Title: Oryza sativa LOC_Os11g36060 – Os11g0568600 protein [Q2R2E7]

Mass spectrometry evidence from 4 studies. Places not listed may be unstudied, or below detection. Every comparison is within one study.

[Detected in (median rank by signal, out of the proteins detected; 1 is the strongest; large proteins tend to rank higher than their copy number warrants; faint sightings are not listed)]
  leaf  #1600 of 2900 (3 studies, 970 to 2300)
  shoot (Oryza sativa with Rhizoctonia solani)  #2800 of 4300 (1 study)
  shoot  #2800 of 4300 (1 study)